Title: Asparagine synthetase [glutamine-hydrolyzing] 1 (ASN1), Saccharomyces cerevisiae

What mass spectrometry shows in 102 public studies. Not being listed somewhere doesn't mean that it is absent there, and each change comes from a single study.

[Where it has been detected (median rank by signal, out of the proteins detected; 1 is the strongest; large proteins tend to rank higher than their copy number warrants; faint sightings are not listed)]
- cultured cells | #240 of 2800 (92 studies, middle half 170 to 380)
- colonies | #520 of 2500 (1 study)
- meiotic cells | #1100 of 2600 (1 study)

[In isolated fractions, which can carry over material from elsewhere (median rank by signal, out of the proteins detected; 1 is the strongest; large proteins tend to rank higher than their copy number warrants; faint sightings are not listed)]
- cultured cells, soluble fraction | #160 of 2200 (4 studies, 87 to 260)
- cultured cells, cytosol | #180 of 2600 (1 study)
- cultured cells, chromatin | #260 of 4300 (2 studies, 200 to 320)
- cultured cells, nucleus | #340 of 3300 (1 study)
- cultured cells, 24,000 g pellet | #480 of 3400 (1 study)
- cultured cells, 12,000 g pellet | #500 of 3600 (1 study)
- cultured cells, 3,000 g pellet | #590 of 3900 (1 study)
- cultured cells, insoluble fraction | #540 of 3000 (2 studies, 370 to 700)
- cultured cells, 1,000 g pellet | #610 of 3900 (1 study)
- cultured cells, 6,000 g pellet | #680 of 4000 (1 study)
- cultured cells, mitochondria | #1100 of 4100 (1 study)

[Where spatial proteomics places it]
- cytosol | yeast cells

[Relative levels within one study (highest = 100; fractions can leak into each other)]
- fractions of cultured cells: whole 100, crude membranes 12, carbonate-washed membranes 9, ER membranes, Rtn1 immunoisolation 8
- fractions of cultured cells: 100 kDa filter retentate 100, 50 kDa filter retentate 75, 30 kDa filter retentate 4
- fractions of cultured cells: cytosol 100, 3,000 g pellet 27, 1,000 g pellet 24, 12,000 g pellet 21, down to 78,000 g pellet 7

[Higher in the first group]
- ups1Δ vs wild type [Saccharomyces cerevisiae cells grown in synthetic complete glucose medium]: 1.7-fold (n=4)
- 42 °C for 60 min vs 25 °C, Hsf1-depleted Msn2/4-deleted cells [Saccharomyces cerevisiae cells]: 1.6-fold (n=3)
- Hsf1 depletion with Msn2/Msn4 deletion vs wild type, at 37 °C for 60 min [Saccharomyces cerevisiae cells]: 2.1-fold (n=3)
- 2 h recovery vs YPE growth, wild type [Saccharomyces cerevisiae cells]: 1.6-fold (n=3)
- pho81 deletion vs wild type, both under phosphate starvation [Saccharomyces cerevisiae W303-derived yeast cells]: 2-fold (n=3)
- atg13 pho81 double deletion vs wild type, both under phosphate starvation [Saccharomyces cerevisiae W303-derived yeast cells]: 1.9-fold (n=3)
- desiccated and rehydrated soluble fraction vs total lysate [clarified lysate of Saccharomyces cerevisiae BY4742 cells from log-phase culture]: 2.2-fold (n=3)

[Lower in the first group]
- 37 °C for 60 min vs 25 °C, wild type [Saccharomyces cerevisiae cells]: 1.7-fold (n=3)
- 10 mM 3-AT (15 min) vs untreated, monosome fraction [sucrose gradient fractions of formaldehyde-crosslinked cytoplasmic extracts from Saccharomyces cerevisiae BY4741 cells]: 2.9-fold (n=4)
- ethanol vs glucose as carbon source, wild type [Saccharomyces cerevisiae cells]: 1.8-fold (n=4)

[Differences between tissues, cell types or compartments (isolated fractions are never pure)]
- pellet vs supernatant fraction, unstressed [high-speed sedimentation fractions of cross-linked lysate of Saccharomyces cerevisiae cells expressing Myc-tagged Tpk3]: 31-fold lower (n=3)
- Elo3-isolated ER membranes vs whole cell lysate [Saccharomyces cerevisiae cells expressing Elo3 bait grown in SCD complete medium]: 3.9-fold lower (n=3)
- Rtn1-isolated ER membranes vs whole cell lysate [Saccharomyces cerevisiae cells expressing Rtn1 bait grown in SCD complete medium]: 3.6-fold lower (n=3)

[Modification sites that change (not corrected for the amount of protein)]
- S261 phosphorylation (P49089): rapamycin for 1 h vs untreated, in npr1 deletion cells [Saccharomyces cerevisiae cells grown in synthetic dextrose complete medium]: 2.2-fold higher (n=3)
- T262 phosphorylation (P49089): nitrogen starvation vs exponential growth, wild type [Saccharomyces cerevisiae wild-type cells grown in synthetic dextrose complete medium]: 2.5-fold lower (n=6)